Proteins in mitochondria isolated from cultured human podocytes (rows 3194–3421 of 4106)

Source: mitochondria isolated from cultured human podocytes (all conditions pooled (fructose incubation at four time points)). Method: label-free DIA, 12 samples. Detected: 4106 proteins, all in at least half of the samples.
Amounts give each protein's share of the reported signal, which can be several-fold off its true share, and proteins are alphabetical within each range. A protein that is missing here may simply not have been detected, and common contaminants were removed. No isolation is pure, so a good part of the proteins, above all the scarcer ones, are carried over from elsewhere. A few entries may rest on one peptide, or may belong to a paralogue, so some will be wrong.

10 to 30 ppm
- ACAD11 Acyl-CoA dehydrogenase family member 11 [Q709F0]  known location: peroxisome and mitochondrion
- ADGRG6 Adhesion G-protein coupled receptor G6 [Q86SQ4]  known location: cell membrane
- AKAP17A A-kinase anchor protein 17A [Q02040]  known location: nucleus
- ALDH16A1 Aldehyde dehydrogenase family 16 member A1 [Q8IZ83]
- ALKBH1 Nucleic acid dioxygenase ALKBH1 [Q13686]  known location: nucleus and mitochondrion
- ANTXR1 Anthrax toxin receptor 1 [Q9H6X2]  known location: cell membrane and cell projection
- AP1G1 AP-1 complex subunit gamma-1 [O43747]  known location: Golgi and cytoplasmic vesicle
- ARAF Serine/threonine-protein kinase A-Raf [P10398]
- ARL15 ADP-ribosylation factor-like protein 15 [Q9NXU5]
- ATF6B Cyclic AMP-dependent transcription factor ATF-6 beta [Q99941]  known location: endoplasmic reticulum and nucleus
- ATP13A2 Polyamine-transporting ATPase 13A2 [Q9NQ11]  known location: lysosome and late endosome membrane
- BOLA1 BolA-like protein 1 [Q9Y3E2]  known location: mitochondrion
- BTAF1 TATA-binding protein-associated factor 172 [O14981]  known location: nucleus
- BUD31 Protein BUD31 homolog [P41223]  known location: nucleus
- C1orf159 Uncharacterized protein C1orf159 [Q96HA4]  known location: membrane
- C2CD2 C2 domain-containing protein 2 [Q9Y426]  known location: membrane
- C2CD2L Phospholipid transfer protein C2CD2L [O14523]  known location: endoplasmic reticulum and cell membrane
- CAND1 Cullin-associated NEDD8-dissociated protein 1 [Q86VP6]  known location: cytoplasm and nucleus
- CBFB Core-binding factor subunit beta [Q13951]  known location: nucleus
- CCDC137 Coiled-coil domain-containing protein 137 [Q6PK04]  known location: chromosome
- CDC73 Parafibromin [Q6P1J9]  known location: nucleus
- CDK5 Cyclin-dependent kinase 5 [Q00535]  known location: cytoplasm and nucleus
- CDK9 Cyclin-dependent kinase 9 [P50750]  known location: nucleus and cytoplasm
- CDKN2A Cyclin-dependent kinase inhibitor 2A [P42771]  known location: cytoplasm and nucleus
- CEBPB CCAAT/enhancer-binding protein beta [P17676]  known location: nucleus and cytoplasm
- CENPC Centromere protein C [Q03188]  known location: nucleus and chromosome
- CEP250 Centrosome-associated protein CEP250 [Q9BV73]  known location: cytoplasm and perinuclear region
- CGNL1 Cingulin-like protein 1 [Q0VF96]  known location: cell junction and tight junction
- CHCHD7 Coiled-coil-helix-coiled-coil-helix domain-containing protein 7 [Q9BUK0]  known location: mitochondrion
- CHD1L Chromodomain-helicase-DNA-binding protein 1-like [Q86WJ1]  known location: nucleus and chromosome
- CHMP4B Charged multivesicular body protein 4b [Q9H444]  known location: cytoplasm and cytosol
- CMSS1 Protein CMSS1 [Q9BQ75]
- COPB1 Coatomer subunit beta [P53618]  known location: cytoplasm and Golgi
- CREG1 Protein CREG1 [O75629]  known location: secreted
- CSDE1 Cold shock domain-containing protein E1 [O75534]  known location: cytoplasm and stress granule
- CSTB Cystatin-B [P04080]  known location: cytoplasm and nucleus
- CTBP2/CTBP1 C-terminal-binding protein 2 [P56545]  known location: nucleus and synapse
- CTDNEP1 CTD nuclear envelope phosphatase 1 [O95476]  known location: endoplasmic reticulum and nucleus
- CTDSP1 Carboxy-terminal domain RNA polymerase II polypeptide A small phosphatase 1 [Q9GZU7]  known location: nucleus
- CUL5 Cullin-5 [Q93034]  known location: nucleus
- DCDC2 Doublecortin domain-containing protein 2 [Q9UHG0]  known location: cell projection and cilium
- DHFR/DHFR2 Dihydrofolate reductase [P00374]  known location: mitochondrion and cytoplasm
- DKK3 Dickkopf-related protein 3 [Q9UBP4]  known location: secreted
- DMAC1 Distal membrane-arm assembly complex protein 1 [Q96GE9]  known location: mitochondrion
- DNAJB14 DnaJ homolog subfamily B member 14 [Q8TBM8]  known location: endoplasmic reticulum and nucleus
- DNAJC15 DnaJ homolog subfamily C member 15 [Q9Y5T4]  known location: mitochondrion
- DNTTIP2 Deoxynucleotidyltransferase terminal-interacting protein 2 [Q5QJE6]  known location: nucleus and nucleolus
- DPF2 Zinc finger protein ubi-d4 [Q92785]  known location: nucleus and cytoplasm
- DTD1 D-aminoacyl-tRNA deacylase 1 [Q8TEA8]  known location: nucleus and cytoplasm
- EDC4 Enhancer of mRNA-decapping protein 4 [Q6P2E9]  known location: cytoplasm and p-body
- EEA1 Early endosome antigen 1 [Q15075]  known location: cytoplasm and early endosome membrane
- ELFN2 Protein phosphatase 1 regulatory subunit 29 [Q5R3F8]  known location: membrane
- EP300/CREBBP Histone acetyltransferase p300 [Q09472]  known location: cytoplasm and nucleus
- EP400 E1A-binding protein p400 [Q96L91]  known location: nucleus
- EPN2 Epsin-2 [O95208]  known location: cytoplasm and cytoplasmic vesicle
- EPS8 Epidermal growth factor receptor kinase substrate 8 [Q12929]  known location: cytoplasm and cell cortex
- ERCC2 General transcription and DNA repair factor IIH helicase subunit XPD [P18074]  known location: nucleus and cytoplasm
- EXOC6B Exocyst complex component 6B [Q9Y2D4]
- EXOSC4 Exosome complex component RRP41 [Q9NPD3]  known location: cytoplasm and nucleus
- EXOSC6 Exosome complex component MTR3 [Q5RKV6]  known location: cytoplasm and nucleus
- EXOSC8 Exosome complex component RRP43 [Q96B26]  known location: cytoplasm and nucleus
- EXOSC9 Exosome complex component RRP45 [Q06265]  known location: cytoplasm and nucleus
- FAM50A/FAM50B Protein FAM50A [Q14320]  known location: nucleus
- FAM8A1 Protein FAM8A1 [Q9UBU6]  known location: membrane
- FAM98A Protein FAM98A [Q8NCA5]
- FAR2 Fatty acyl-CoA reductase 2 [Q96K12]  known location: peroxisome
- FARSA Phenylalanine--tRNA ligase alpha subunit [Q9Y285]  known location: cytoplasm
- FASN Fatty acid synthase [P49327]  known location: cytoplasm and melanosome
- FCGRT IgG receptor FcRn large subunit p51 [P55899]  known location: cell membrane and endosome membrane
- FZD2 Frizzled-2 [Q14332]  known location: membrane and cell membrane
- GAK Cyclin-G-associated kinase [O14976]  known location: cytoplasm and perinuclear region
- GALC Galactocerebrosidase [P54803]  known location: lysosome
- GFPT1 Glutamine--fructose-6-phosphate aminotransferase [isomerizing] 1 [Q06210]
- GJC1 Gap junction gamma-1 protein [P36383]  known location: cell membrane and cell junction
- GNL2 Nucleolar GTP-binding protein 2 [Q13823]  known location: nucleus and nucleolus
- GPAM Glycerol-3-phosphate acyltransferase 1, mitochondrial [Q9HCL2]  known location: mitochondrion
- GRAMD4 GRAM domain-containing protein 4 [Q6IC98]  known location: mitochondrion and endoplasmic reticulum
- GRIK1 Glutamate receptor ionotropic, kainate 1 [P39086]  known location: cell membrane and postsynaptic cell membrane
- GSR Glutathione reductase, mitochondrial [P00390]  known location: mitochondrion and cytoplasm
- GTF2F1 General transcription factor IIF subunit 1 [P35269]  known location: nucleus
- GTF3C2 General transcription factor 3C polypeptide 2 [Q8WUA4]  known location: nucleus
- GTF3C3 General transcription factor 3C polypeptide 3 [Q9Y5Q9]  known location: nucleus
- HLA-E HLA class I histocompatibility antigen, alpha chain E [P13747]  known location: cell membrane and Golgi
- IFI27L2 Interferon alpha-inducible protein 27-like protein 2 [Q9H2X8]  known location: mitochondrion
- IGF2BP2 Insulin-like growth factor 2 mRNA-binding protein 2 [Q9Y6M1]  known location: nucleus and cytoplasm
- IL6 Interleukin-6 [P05231]  known location: secreted
- IMP3 U3 small nucleolar ribonucleoprotein protein IMP3 [Q9NV31]  known location: nucleus and nucleolus
- IQGAP3 Ras GTPase-activating-like protein IQGAP3 [Q86VI3]
- ITM2C Integral membrane protein 2C [Q9NQX7]  known location: lysosome and cell membrane
- ITPR2 Inositol 1,4,5-trisphosphate-gated calcium channel ITPR2 [Q14571]  known location: endoplasmic reticulum and cytoplasmic vesicle
- ITPRID2 Protein ITPRID2 [P28290]  known location: cytoplasm
- KCTD14 BTB/POZ domain-containing protein KCTD14 [Q9BQ13]
- KPNA3 Importin subunit alpha-4 [O00505]  known location: cytoplasm and nucleus
- LIG4 DNA ligase 4 [P49917]  known location: nucleus
- LIN7A/LIN7B Protein lin-7 homolog A [O14910]  known location: cell membrane and basolateral cell membrane
- LOXL1 Lysyl oxidase homolog 1 [Q08397]  known location: secreted and extracellular space
- LPCAT3 Lysophospholipid acyltransferase 5 [Q6P1A2]  known location: endoplasmic reticulum
- LPP Lipoma-preferred partner [Q93052]  known location: nucleus and cytoplasm
- LSM6 U6 snRNA-associated Sm-like protein LSm6 [P62312]  known location: cytoplasm and nucleus
- LYSMD3 LysM and putative peptidoglycan-binding domain-containing protein 3 [Q7Z3D4]  known location: cell membrane and Golgi
- MAK16 Protein MAK16 homolog [Q9BXY0]  known location: nucleus and nucleolus
- MARVELD2 MARVEL domain-containing protein 2 [Q8N4S9]  known location: cell membrane and cell junction
- MAX Protein max [P61244]  known location: nucleus and cell projection
- MCL1 Induced myeloid leukemia cell differentiation protein Mcl-1 [Q07820]  known location: membrane and cytoplasm
- MCM2 DNA replication licensing factor MCM2 [P49736]  known location: nucleus and chromosome
- MDN1 Midasin [Q9NU22]  known location: nucleus and nucleolus
- MED15 Mediator of RNA polymerase II transcription subunit 15 [Q96RN5]  known location: cytoplasm and nucleus
- MED4 Mediator of RNA polymerase II transcription subunit 4 [Q9NPJ6]  known location: nucleus
- METAP1 Methionine aminopeptidase 1 [P53582]  known location: cytoplasm
- MICAL3 [F-actin]-monooxygenase MICAL3 [Q7RTP6]  known location: cytoplasm and cell cortex
- MICALL2 MICAL-like protein 2 [Q8IY33]  known location: cell membrane and cell junction
- MOV10 Helicase MOV-10 [Q9HCE1]  known location: cytoplasm and p-body
- MTERF1 Transcription termination factor 1, mitochondrial [Q99551]  known location: mitochondrion
- MTRES1 Mitochondrial transcription rescue factor 1 [Q9P0P8]  known location: mitochondrion
- MTRF1L Peptide chain release factor 1-like, mitochondrial [Q9UGC7]  known location: mitochondrion
- MYH14 Myosin-14 [Q7Z406]
- MYL6B Myosin light chain 6B [P14649]
- NCAPH Condensin complex subunit 2 [Q15003]  known location: nucleus and cytoplasm
- NCBP1 Nuclear cap-binding protein subunit 1 [Q09161]  known location: nucleus and cytoplasm
- NCBP3 Nuclear cap-binding protein subunit 3 [Q53F19]  known location: nucleus and cytoplasm
- NCOR1 Nuclear receptor corepressor 1 [O75376]  known location: nucleus
- NDE1 Nuclear distribution protein nudE homolog 1 [Q9NXR1]  known location: cytoplasm and cytoskeleton
- NELFB Negative elongation factor B [Q8WX92]  known location: nucleus
- NELFE Negative elongation factor E [P18615]  known location: nucleus and chromosome
- NIPBL Nipped-B-like protein [Q6KC79]  known location: nucleus and chromosome
- NME1 Nucleoside diphosphate kinase A [P15531]  known location: cytoplasm and nucleus
- NMNAT1 Nicotinamide/nicotinic acid mononucleotide adenylyltransferase 1 [Q9HAN9]  known location: nucleus
- NOC4L Nucleolar complex protein 4 homolog [Q9BVI4]  known location: nucleus and nucleolus
- NOP53 Ribosome biogenesis protein NOP53 [Q9NZM5]  known location: nucleus and nucleolus
- NOP9 Nucleolar protein 9 [Q86U38]
- NPEPL1 Probable aminopeptidase NPEPL1 [Q8NDH3]
- NSA2 Ribosome biogenesis protein NSA2 homolog [O95478]  known location: nucleus and nucleolus
- NSD2 Histone-lysine N-methyltransferase NSD2 [O96028]  known location: nucleus and chromosome
- NXF1 Nuclear RNA export factor 1 [Q9UBU9]  known location: nucleus and nucleoplasm
- OSBPL11/OSBPL10 Oxysterol-binding protein-related protein 11 [Q9BXB4]  known location: late endosome membrane and Golgi
- OSBPL3 Oxysterol-binding protein-related protein 3 [Q9H4L5]  known location: endoplasmic reticulum and cytoplasm
- P3H4 Endoplasmic reticulum protein SC65 [Q92791]  known location: endoplasmic reticulum
- PACC1 Proton-activated chloride channel [Q9H813]  known location: cell membrane
- PACS1 Phosphofurin acidic cluster sorting protein 1 [Q6VY07]  known location: Golgi
- PDP2 [Pyruvate dehydrogenase [acetyl-transferring]]-phosphatase 2, mitochondrial [Q9P2J9]  known location: mitochondrion
- PHIP PH-interacting protein [Q8WWQ0]  known location: nucleus
- PLAT Tissue-type plasminogen activator [P00750]  known location: secreted and extracellular space
- PLK1 Serine/threonine-protein kinase PLK1 [P53350]  known location: nucleus and chromosome
- PLPP2 Phospholipid phosphatase 2 [O43688]  known location: membrane and cell membrane
- POLB DNA polymerase beta [P06746]  known location: nucleus and cytoplasm
- POLR1E DNA-directed RNA polymerase I subunit RPA49 [Q9GZS1]  known location: nucleus and nucleolus
- POP1 Ribonucleases P/MRP protein subunit POP1 [Q99575]  known location: nucleus and nucleolus
- PPAN Suppressor of SWI4 1 homolog [Q9NQ55]  known location: nucleus and nucleolus
- PPP1R16A Protein phosphatase 1 regulatory subunit 16A [Q96I34]  known location: cell membrane
- PPTC7 Protein phosphatase PTC7 homolog [Q8NI37]  known location: mitochondrion
- PRICKLE2 Prickle-like protein 2 [Q7Z3G6]  known location: nucleus
- PSG1/PSG9/PSG6/… Pregnancy-specific beta-1-glycoprotein 1 [P11464]  known location: secreted
- PSMA3 Proteasome subunit alpha type-3 [P25788]  known location: cytoplasm and nucleus
- PSMA5 Proteasome subunit alpha type-5 [P28066]  known location: cytoplasm and nucleus
- PSMA6 Proteasome subunit alpha type-6 [P60900]  known location: cytoplasm and nucleus
- PSMD2 26S proteasome non-ATPase regulatory subunit 2 [Q13200]
- PSMD6 26S proteasome non-ATPase regulatory subunit 6 [Q15008]
- PTCD2 Pentatricopeptide repeat-containing protein 2, mitochondrial [Q8WV60]  known location: mitochondrion
- PTDSS1 Phosphatidylserine synthase 1 [P48651]  known location: endoplasmic reticulum
- PTPRD/PTPRS Receptor-type tyrosine-protein phosphatase delta [P23468]  known location: membrane
- PXDN Peroxidasin homolog [Q92626]  known location: secreted and extracellular space
- RAB20 Ras-related protein Rab-20 [Q9NX57]  known location: Golgi and cytoplasmic vesicle
- RAB42 Ras-related protein Rab-42 [Q8N4Z0]  known location: membrane
- RAB43 Ras-related protein Rab-43 [Q86YS6]  known location: cytoplasmic vesicle and phagosome
- RAB4B Ras-related protein Rab-4B [P61018]  known location: cell membrane and early endosome membrane
- RBM22 Pre-mRNA-splicing factor RBM22 [Q9NW64]  known location: nucleus and cytoplasm
- RBM28 RNA-binding protein 28 [Q9NW13]  known location: nucleus and nucleolus
- RCL1 RNA 3'-terminal phosphate cyclase-like protein [Q9Y2P8]  known location: nucleus and nucleolus
- REEP2 Receptor expression-enhancing protein 2 [Q9BRK0]  known location: membrane
- RIF1 Telomere-associated protein RIF1 [Q5UIP0]  known location: nucleus and chromosome
- ROR1 Inactive tyrosine-protein kinase transmembrane receptor ROR1 [Q01973]  known location: membrane and cell projection
- RPIA Ribose-5-phosphate isomerase [P49247]
- RPRD1A Regulation of nuclear pre-mRNA domain-containing protein 1A [Q96P16]  known location: nucleus
- RRP15 RRP15-like protein [Q9Y3B9]
- SARS1 Serine--tRNA ligase, cytoplasmic [P49591]  known location: cytoplasm and nucleus
- SDC1 Syndecan-1 [P18827]  known location: membrane and secreted
- SEMA3C Semaphorin-3C [Q99985]  known location: secreted
- SENP3 Sentrin-specific protease 3 [Q9H4L4]  known location: nucleus and nucleolus
- SEPTIN8 Septin-8 [Q92599]  known location: cytoplasm and cytoskeleton
- SGSH N-sulphoglucosamine sulphohydrolase [P51688]  known location: lysosome
- SH3BGRL3 SH3 domain-binding glutamic acid-rich-like protein 3 [Q9H299]  known location: cytoplasm and cytosol
- SLC25A44 Solute carrier family 25 member 44 [Q96H78]  known location: mitochondrion
- SLC30A7 Zinc transporter 7 [Q8NEW0]  known location: Golgi and cytoplasmic vesicle
- SLC33A1 Acetyl-coenzyme A transporter 1 [O00400]  known location: endoplasmic reticulum
- SLC5A6 Sodium-dependent multivitamin transporter [Q9Y289]  known location: cell membrane and apical cell membrane
- SPAG1 Sperm-associated antigen 1 [Q07617]  known location: cytoplasm and dynein axonemal particle
- SPPL2B Signal peptide peptidase-like 2B [Q8TCT7]  known location: cell membrane and Golgi
- SRSF6 Serine/arginine-rich splicing factor 6 [Q13247]  known location: nucleus
- STOML1 Stomatin-like protein 1 [Q9UBI4]  known location: membrane and late endosome membrane
- SUPT4H1 Transcription elongation factor SPT4 [P63272]  known location: nucleus
- SURF6 Surfeit locus protein 6 [O75683]  known location: nucleus and nucleoplasm
- TAF6 Transcription initiation factor TFIID subunit 6 [P49848]  known location: nucleus
- TASOR Protein TASOR [Q9UK61]  known location: nucleus and chromosome
- TBP/TBPL2 TATA-box-binding protein [P20226]  known location: nucleus
- THOC3 THO complex subunit 3 [Q96J01]  known location: nucleus
- TLN2 Talin-2 [Q9Y4G6]  known location: cytoplasm and cell junction
- TMCC3 Transmembrane and coiled-coil domain protein 3 [Q9ULS5]  known location: endoplasmic reticulum
- TMEM14C Transmembrane protein 14C [Q9P0S9]  known location: mitochondrion
- TMEM63A Mechanosensitive cation channel TMEM63A [O94886]  known location: lysosome and early endosome membrane
- TNFSF10 Tumor necrosis factor ligand superfamily member 10 [P50591]  known location: cell membrane and secreted
- TNIP1 TNFAIP3-interacting protein 1 [Q15025]  known location: cytoplasm and nucleus
- TNKS1BP1 182 kDa tankyrase-1-binding protein [Q9C0C2]  known location: nucleus and cytoplasm
- TP53BP2 Apoptosis-stimulating of p53 protein 2 [Q13625]  known location: cytoplasm and perinuclear region
- TRAPPC3 Trafficking protein particle complex subunit 3 [O43617]  known location: Golgi and endoplasmic reticulum
- TREX1 Three-prime repair exonuclease 1 [Q9NSU2]  known location: nucleus and cytoplasm
- TRIP6 Thyroid receptor-interacting protein 6 [Q15654]  known location: cytoplasm and cytoskeleton
- TSTD1 Thiosulfate:glutathione sulfurtransferase [Q8NFU3]  known location: cytoplasm and perinuclear region
- TTC17 Tetratricopeptide repeat protein 17 [Q96AE7]  known location: cytoplasm and cell membrane
- UACA Uveal autoantigen with coiled-coil domains and ankyrin repeats [Q9BZF9]  known location: nucleus and cytoplasm
- UBL4A Ubiquitin-like protein 4A [P11441]  known location: cytoplasm and cytosol
- UGT8 2-hydroxyacylsphingosine 1-beta-galactosyltransferase [Q16880]  known location: membrane and endoplasmic reticulum
- UNC45A Protein unc-45 homolog A [Q9H3U1]  known location: cytoplasm and perinuclear region
- USP30 Ubiquitin carboxyl-terminal hydrolase 30 [Q70CQ3]  known location: mitochondrion
- USP5 Ubiquitin carboxyl-terminal hydrolase 5 [P45974]  known location: cytoplasm and stress granule
- USP7 Ubiquitin carboxyl-terminal hydrolase 7 [Q93009]  known location: nucleus and cytoplasm
- UTP14A U3 small nucleolar RNA-associated protein 14 homolog A [Q9BVJ6]  known location: nucleus and nucleolus
- UTP18 U3 small nucleolar RNA-associated protein 18 homolog [Q9Y5J1]  known location: nucleus and nucleolus
- UTP20 Small subunit processome component 20 homolog [O75691]  known location: nucleus and nucleolus
- UTP3 Something about silencing protein 10 [Q9NQZ2]  known location: nucleus and nucleolus
- UTP6 U3 small nucleolar RNA-associated protein 6 homolog [Q9NYH9]  known location: nucleus and nucleolus
- VANGL2 Vang-like protein 2 [Q9ULK5]  known location: cell membrane
- WDR44 WD repeat-containing protein 44 [Q5JSH3]  known location: cytoplasm and cytosol
- WWOX WW domain-containing oxidoreductase [Q9NZC7]  known location: cytoplasm and nucleus
- XXYLT1 Xyloside xylosyltransferase 1 [Q8NBI6]  known location: endoplasmic reticulum
- YWHAE 14-3-3 protein epsilon [P62258]  known location: nucleus and cytoplasm
- ZDHHC18 Palmitoyltransferase ZDHHC18 [Q9NUE0]  known location: Golgi
- ZMYND8 MYND-type zinc finger-containing chromatin reader ZMYND8 [Q9ULU4]  known location: nucleus and chromosome
- ZNF225 Zinc finger protein 225 [Q9UK10]  known location: nucleus